**Salmo salar IMDH1 Inosine-5'-monophosphate dehydrogenase**

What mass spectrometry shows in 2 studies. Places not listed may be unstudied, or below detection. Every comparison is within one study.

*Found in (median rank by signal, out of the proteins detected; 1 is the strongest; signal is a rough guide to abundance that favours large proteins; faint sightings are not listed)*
pituitary gland [no. 390 of 9400 (1 study)]
telencephalon [no. 490 of 9700 (1 study)]
skin mucus [no. 320 of 860 (1 study)]
optic tectum [no. 1200 of 9400 (1 study)]
medulla oblongata [no. 1200 of 9100 (1 study)]
cerebellum [no. 1300 of 9300 (1 study)]